## rpmD 50S ribosomal subunit protein L30, Salmonella enterica [FQ312003.1_prot_CBW19484.1_3394]

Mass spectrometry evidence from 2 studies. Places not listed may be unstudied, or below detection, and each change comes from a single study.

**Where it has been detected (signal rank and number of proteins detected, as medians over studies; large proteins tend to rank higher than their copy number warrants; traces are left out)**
  cultured cells — no. 220 of 1600 (2 studies, 160 to 270)

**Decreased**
  Salmonella enterica serovar Typhimurium SL1344 cultures grown in LB 0.3 M NaCl for 4 h | 1 mM indole vs mock | 1.3-fold (n=4)
  Salmonella enterica serovar Typhimurium SL1344 cultures grown in LB 0.3 M NaCl for 4 h | 1 mM 3-methylindole vs mock | 1.4-fold (n=4)
  Salmonella enterica serovar Typhimurium SL1344 cultures grown in LB 0.3 M NaCl for 4 h | 1 mM 6-methylindole vs mock | 1.3-fold (n=4)
  Salmonella enterica serovar Typhimurium SL1344 cultures grown in LB 0.3 M NaCl for 4 h | 1 mM 7-methylindole vs mock | 1.3-fold (n=4)